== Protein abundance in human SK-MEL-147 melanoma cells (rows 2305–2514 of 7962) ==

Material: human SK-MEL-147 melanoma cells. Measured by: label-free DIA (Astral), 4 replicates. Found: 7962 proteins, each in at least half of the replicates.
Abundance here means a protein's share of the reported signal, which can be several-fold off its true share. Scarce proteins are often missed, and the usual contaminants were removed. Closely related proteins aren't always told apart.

- PPP1R10, Serine/threonine-protein phosphatase 1 regulatory subunit 10  50 ppm
- PNPO, Pyridoxine-5'-phosphate oxidase  50 ppm
- MFF, Mitochondrial fission factor  50 ppm
- BPNT2, Golgi-resident adenosine 3',5'-bisphosphate 3'-phosphatase  50 ppm
- ZGPAT, Zinc finger CCCH-type with G patch domain-containing protein  50 ppm
- AAAS, Aladin  50 ppm
- ADO, 2-aminoethanethiol dioxygenase  50 ppm
- YME1L1, ATP-dependent zinc metalloprotease YME1L1  50 ppm
- CKS2, Cyclin-dependent kinases regulatory subunit 2  50 ppm
- ARL2, ADP-ribosylation factor-like protein 2  50 ppm
- DHX16, Pre-mRNA-splicing factor ATP-dependent RNA helicase DHX16  50 ppm
- MRPL28, Large ribosomal subunit protein bL28m  50 ppm
- EHBP1, EH domain-binding protein 1  50 ppm
- MIX23, Protein MIX23  50 ppm
- GALE, UDP-glucose 4-epimerase  50 ppm
- RAMAC/RAMACL, RNA guanine-N7 methyltransferase activating subunit  50 ppm
- GYS1, Glycogen [starch] synthase, muscle  50 ppm
- KPNA1, Importin subunit alpha-5  50 ppm
- ARMC6, Armadillo repeat-containing protein 6  50 ppm
- PATL1, Protein PAT1 homolog 1  50 ppm
- VPS45, Vacuolar protein sorting-associated protein 45  50 ppm
- POLR1B, DNA-directed RNA polymerase I subunit RPA2  50 ppm
- FMR1, Fragile X messenger ribonucleoprotein 1  50 ppm
- SCRIB, Protein scribble homolog  50 ppm
- CHLSN, Protein cholesin  50 ppm
- MGST1, Microsomal glutathione S-transferase 1  49 ppm
- NT5E, 5'-nucleotidase  49 ppm
- OSBPL11, Oxysterol-binding protein-related protein 11  49 ppm
- ADISSP, Adipose-secreted signaling protein  49 ppm
- ILVBL, 2-hydroxyacyl-CoA lyase 2  49 ppm
- DDX10, Probable ATP-dependent RNA helicase DDX10  49 ppm
- DHX38, Pre-mRNA-splicing factor ATP-dependent RNA helicase PRP16  49 ppm
- CHMP2B, Charged multivesicular body protein 2b  49 ppm
- ACAA2, 3-ketoacyl-CoA thiolase, mitochondrial  49 ppm
- H1-3, Histone H1.3  49 ppm, seen in 3 of 4
- NDUFA7, NADH dehydrogenase [ubiquinone] 1 alpha subcomplex subunit 7  49 ppm
- CHAF1B, Chromatin assembly factor 1 subunit B  49 ppm
- LACTB2, Endoribonuclease LACTB2  49 ppm
- SLC20A1, Sodium-dependent phosphate transporter 1  49 ppm
- RACGAP1, Rac GTPase-activating protein 1  49 ppm
- CLPB, Mitochondrial disaggregase  49 ppm
- DDX20, Probable ATP-dependent RNA helicase DDX20  49 ppm
- ADD1, Alpha-adducin  49 ppm
- BLM, RecQ-like DNA helicase BLM  49 ppm
- RNF40, E3 ubiquitin-protein ligase BRE1B  49 ppm
- INTS3, Integrator complex subunit 3  49 ppm
- NME7, Nucleoside diphosphate kinase homolog 7  49 ppm
- LYRM7, Complex III assembly factor LYRM7  49 ppm
- USP39, Ubiquitin carboxyl-terminal hydrolase 39  49 ppm
- BRD4, Bromodomain-containing protein 4  49 ppm
- PRCC, Proline-rich protein PRCC  49 ppm
- TSG101, Tumor susceptibility gene 101 protein  49 ppm
- GLRX5, Glutaredoxin-related protein 5, mitochondrial  49 ppm
- ZW10, Centromere/kinetochore protein zw10 homolog  49 ppm
- DIP2B, Disco-interacting protein 2 homolog B  49 ppm
- TBL2, Transducin beta-like protein 2  49 ppm
- FIP1L1, Pre-mRNA 3'-end-processing factor FIP1  48 ppm
- PFDN6, Prefoldin subunit 6  48 ppm
- KDSR, 3-ketodihydrosphingosine reductase  48 ppm
- MED6, Mediator of RNA polymerase II transcription subunit 6  48 ppm
- NDUFA8, NADH dehydrogenase [ubiquinone] 1 alpha subcomplex subunit 8  48 ppm
- MRPS11, Small ribosomal subunit protein uS11m  48 ppm
- ZMAT2, Zinc finger matrin-type protein 2  48 ppm
- SERPINB8, Serpin B8  48 ppm
- GTF2A2, Transcription initiation factor IIA subunit 2  48 ppm
- DNAJC1, DnaJ homolog subfamily C member 1  48 ppm
- CD2AP, CD2-associated protein  48 ppm
- DCAF13, DDB1- and CUL4-associated factor 13  48 ppm
- BCAS2, Pre-mRNA-splicing factor SPF27  48 ppm
- ELAC2, Zinc phosphodiesterase ELAC protein 2  48 ppm
- TUBAL3, Tubulin alpha chain-like 3  48 ppm
- PHIP, PH-interacting protein  48 ppm
- HECTD1, E3 ubiquitin-protein ligase HECTD1  48 ppm
- COX16, Cytochrome c oxidase assembly protein COX16 homolog, mitochondrial  48 ppm
- SH3BP4, SH3 domain-binding protein 4  48 ppm
- TK1, Thymidine kinase, cytosolic  48 ppm
- DCBLD2, Discoidin, CUB and LCCL domain-containing protein 2  48 ppm
- USP47, Ubiquitin carboxyl-terminal hydrolase 47  48 ppm
- TGFBI, Transforming growth factor-beta-induced protein ig-h3  48 ppm
- GNPDA2, Glucosamine-6-phosphate deaminase 2  48 ppm
- ITGA2, Integrin alpha-2  48 ppm
- CRIPT, Cysteine-rich PDZ-binding protein  48 ppm
- ADD2, Beta-adducin  48 ppm
- ZPR1, Zinc finger protein ZPR1  48 ppm
- ELOVL1, Very long chain fatty acid elongase 1  48 ppm
- VAC14, Protein VAC14 homolog  48 ppm
- STX3, Syntaxin-3  48 ppm
- RPP40, Ribonuclease P protein subunit p40  48 ppm
- FHOD1, FH1/FH2 domain-containing protein 1  48 ppm
- SLK, STE20-like serine/threonine-protein kinase  48 ppm
- PALS1, Protein PALS1  47 ppm
- NDUFV2, NADH dehydrogenase [ubiquinone] flavoprotein 2, mitochondrial  47 ppm
- DNM3, Dynamin-3  47 ppm, seen in 3 of 4
- CUL4A, Cullin-4A  47 ppm
- BCAT2, Branched-chain-amino-acid aminotransferase, mitochondrial  47 ppm
- MB21D2, Nucleotidyltransferase MB21D2  47 ppm
- MRPL53, Large ribosomal subunit protein mL53  47 ppm
- DLG5, Disks large homolog 5  47 ppm
- DDRGK1, DDRGK domain-containing protein 1  47 ppm
- RBBP5, Retinoblastoma-binding protein 5  47 ppm
- CCDC25, Coiled-coil domain-containing protein 25  47 ppm
- DDX50, ATP-dependent RNA helicase DDX50  47 ppm
- RRP7A, Ribosomal RNA-processing protein 7 homolog A  47 ppm
- NUDCD3, NudC domain-containing protein 3  47 ppm
- CLASP1, CLIP-associating protein 1  47 ppm
- SRSF11, Serine/arginine-rich splicing factor 11  47 ppm
- CLN6, Ceroid-lipofuscinosis neuronal protein 6  47 ppm
- MRPS24, Small ribosomal subunit protein uS3m  47 ppm
- DCTN6, Dynactin subunit 6  47 ppm
- MRPL45, Large ribosomal subunit protein mL45  47 ppm
- CNOT3, CCR4-NOT transcription complex subunit 3  47 ppm
- NUP188, Nucleoporin NUP188  47 ppm
- MRPL46, Large ribosomal subunit protein mL46  47 ppm
- RUFY1, RUN and FYVE domain-containing protein 1  47 ppm
- RAD21, Double-strand-break repair protein rad21 homolog  47 ppm
- ADPGK, ADP-dependent glucokinase  47 ppm
- EIF2B4, Translation initiation factor eIF2B subunit delta  47 ppm
- SZRD1, SUZ RNA-binding domain-containing  47 ppm
- GOLPH3, Golgi phosphoprotein 3  46 ppm
- GALNT11, Polypeptide N-acetylgalactosaminyltransferase 11  46 ppm
- ATP13A1, Endoplasmic reticulum transmembrane helix translocase  46 ppm
- MICALL1, MICAL-like protein 1  46 ppm
- LTN1, E3 ubiquitin-protein ligase listerin  46 ppm
- WBP2, WW domain-binding protein 2  46 ppm
- GMPPA, Mannose-1-phosphate guanylyltransferase regulatory subunit alpha  46 ppm
- ANPEP, Aminopeptidase N  46 ppm
- CAP2, Adenylyl cyclase-associated protein 2  46 ppm
- SLC25A12, Electrogenic aspartate/glutamate antiporter SLC25A12, mitochondrial  46 ppm
- PGLS, 6-phosphogluconolactonase  46 ppm
- KRAS, GTPase KRas  46 ppm
- OTUD6B, Deubiquitinase OTUD6B  46 ppm
- QTRT2, Queuine tRNA-ribosyltransferase accessory subunit 2  46 ppm
- ALDH1B1, Aldehyde dehydrogenase X, mitochondrial  46 ppm
- ELP1, Elongator complex protein 1  46 ppm
- NUDT19, Acyl-coenzyme A diphosphatase NUDT19  46 ppm
- DHPS, Deoxyhypusine synthase  46 ppm
- EDC3, Enhancer of mRNA-decapping protein 3  46 ppm
- MRPS18C, Small ribosomal subunit protein bS18m  46 ppm
- INF2, Inverted formin-2  46 ppm
- PRIM1, DNA primase small subunit  46 ppm
- PUS1, Pseudouridylate synthase 1 homolog  46 ppm
- FDFT1, Squalene synthase  46 ppm
- GADD45GIP1, Large ribosomal subunit protein mL64  46 ppm
- MNAT1, CDK-activating kinase assembly factor MAT1  46 ppm
- RBM27, RNA-binding protein 27  46 ppm
- OSGEP, tRNA N6-adenosine threonylcarbamoyltransferase  46 ppm
- EPB41L3, Band 4.1-like protein 3  46 ppm
- RAB8B, Ras-related protein Rab-8B  46 ppm
- TUBB2B, Tubulin beta-2B chain  46 ppm
- SRA1, Steroid receptor RNA activator 1  46 ppm
- DCTN4, Dynactin subunit 4  46 ppm
- SLC25A10, Mitochondrial dicarboxylate carrier  46 ppm
- MRPL23, Large ribosomal subunit protein uL23m  46 ppm
- DBR1, Lariat debranching enzyme  46 ppm
- RIDA, 2-iminobutanoate/2-iminopropanoate deaminase  46 ppm
- STAT3, Signal transducer and activator of transcription 3  46 ppm
- ASF1A, Histone chaperone ASF1A  46 ppm
- ACTR1B, Beta-centractin  46 ppm
- ATXN2, Ataxin-2  46 ppm
- PFKFB3, 6-phosphofructo-2-kinase/fructose-2,6-bisphosphatase 3  45 ppm
- ADAM9, Disintegrin and metalloproteinase domain-containing protein 9  45 ppm
- MLLT11, Protein AF1q  45 ppm
- PITPNM1, Membrane-associated phosphatidylinositol transfer protein 1  45 ppm
- SMAD2, Mothers against decapentaplegic homolog 2  45 ppm
- GTF2E2, Transcription initiation factor IIE subunit beta  45 ppm
- DUSP23, Dual specificity protein phosphatase 23  45 ppm
- PHLDA2, Pleckstrin homology-like domain family A member 2  45 ppm
- MMAB, Corrinoid adenosyltransferase MMAB  45 ppm
- PLPBP, Pyridoxal phosphate homeostasis protein  45 ppm
- KIFBP, KIF-binding protein  45 ppm
- NIF3L1, NIF3-like protein 1  45 ppm
- PKN2, Serine/threonine-protein kinase N2  45 ppm
- GOLT1B, Vesicle transport protein GOT1B  45 ppm
- CHD1, Chromodomain-helicase-DNA-binding protein 1  45 ppm
- SKIC3, Superkiller complex protein 3  45 ppm
- NAA25, N-alpha-acetyltransferase 25, NatB auxiliary subunit  45 ppm
- AK3, GTP:AMP phosphotransferase AK3, mitochondrial  45 ppm
- PEX11B, Peroxisomal membrane protein 11B  45 ppm
- OGA, Protein O-GlcNAcase  45 ppm
- NUDT1, Oxidized purine nucleoside triphosphate hydrolase  45 ppm
- LRRC7, Leucine-rich repeat-containing protein 7  45 ppm
- DAGLB, Diacylglycerol lipase-beta  45 ppm
- GRN, Progranulin  45 ppm
- CSTF2T, Cleavage stimulation factor subunit 2 tau variant  45 ppm
- SETD7, Histone-lysine N-methyltransferase SETD7  45 ppm
- HNRNPLL, Heterogeneous nuclear ribonucleoprotein L-like  45 ppm
- DNTTIP2, Deoxynucleotidyltransferase terminal-interacting protein 2  45 ppm
- EIF2B3, Translation initiation factor eIF2B subunit gamma  45 ppm
- POLDIP3, Polymerase delta-interacting protein 3  44 ppm
- MRPL48, Large ribosomal subunit protein mL48  44 ppm
- TMT1B, Thiol S-methyltransferase TMT1B  44 ppm
- EGFR, Epidermal growth factor receptor  44 ppm
- RER1, Protein RER1  44 ppm
- NHERF1, Na(+)/H(+) exchange regulatory cofactor NHE-RF1  44 ppm
- PDHX, Pyruvate dehydrogenase protein X component, mitochondrial  44 ppm
- DIDO1, Death-inducer obliterator 1  44 ppm
- FDX1, Adrenodoxin, mitochondrial  44 ppm
- GCSH, Glycine cleavage system H protein, mitochondrial  44 ppm
- RSL24D1, Probable ribosome biogenesis protein RLP24  44 ppm
- MRPL18, Large ribosomal subunit protein uL18m  44 ppm
- DYNLRB1, Dynein light chain roadblock-type 1  44 ppm
- USP24, Ubiquitin carboxyl-terminal hydrolase 24  44 ppm
- MAP7D1, MAP7 domain-containing protein 1  44 ppm
- LCMT1, Leucine carboxyl methyltransferase 1  44 ppm
- RABGGTA, Geranylgeranyl transferase type-2 subunit alpha  44 ppm
- KRI1, Protein KRI1 homolog  44 ppm
- ARID2, AT-rich interactive domain-containing protein 2  44 ppm
- CGGBP1, CGG triplet repeat-binding protein 1  44 ppm
- KYNU, Kynureninase  44 ppm
- MTG1, Mitochondrial ribosome-associated GTPase 1  44 ppm